# LRPPRC – Uncharacterized protein, Gallus gallus

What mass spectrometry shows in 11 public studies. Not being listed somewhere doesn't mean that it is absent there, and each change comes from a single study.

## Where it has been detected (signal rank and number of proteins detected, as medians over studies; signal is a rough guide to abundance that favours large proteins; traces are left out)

  DT40 cells; rank 64 of 5100 (2 studies, 57 to 70)
  chondrogenic micromass culture; rank 300 of 5900 (1 study)
  midbrain; rank 340 of 5800 (1 study)
  skeletal muscle; rank 170 of 1000 (1 study)
  liver; rank 360 of 3300 (2 studies, 170 to 560)
  bursa of Fabricius (Gallus gallus with Reticuloendotheliosis virus); rank 510 of 5600 (1 study)
  brain; rank 630 of 6300 (1 study)
  embryonic fibroblasts; rank 540 of 2300 (1 study)

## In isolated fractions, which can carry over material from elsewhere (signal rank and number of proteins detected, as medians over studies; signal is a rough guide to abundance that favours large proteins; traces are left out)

  pectoralis major muscle, sarcoplasmic reticulum; rank 440 of 1700 (1 study)
  DT40 cells, chromatin; rank 1100 of 4200 (1 study)

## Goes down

  chondrogenic micromass cultures from chicken embryonic limb bud chondroprogenitor cells; day 15 vs day 1 of chondrogenic culture: 1.5× (n=3)
  chondrogenic micromass cultures from chicken embryonic limb bud chondroprogenitor cells; day 6 vs day 1 of chondrogenic culture: 1.7× (n=3)

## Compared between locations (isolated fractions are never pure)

  Gallus gallus embryo cells; migrasomes (trypsin) vs cell body: 2.1× higher (n=2)